# RUS6 Protein root UVB sensitive 6 in Arabidopsis thaliana

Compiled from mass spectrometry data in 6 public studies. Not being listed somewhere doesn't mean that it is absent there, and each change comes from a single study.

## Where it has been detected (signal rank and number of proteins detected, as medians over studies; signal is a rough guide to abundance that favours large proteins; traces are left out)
  root  no. 3300 of 7800 (2 studies, 1400 to 5200)
  seed  no. 5300 of 7800 (1 study)
  whole plant  no. 6200 of 10000 (1 study)

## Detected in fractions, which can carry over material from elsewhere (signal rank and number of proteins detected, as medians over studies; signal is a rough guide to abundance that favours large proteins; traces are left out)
  shoot, thylakoids  no. 680 of 2600 (1 study)

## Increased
  Cvi-0 vs Col-0, imbibed seeds, polysomal fraction, in seeds of Arabidopsis thaliana accession Cvi-0 vs seeds of Arabidopsis thaliana accession Col-0: 2.6x (n=3)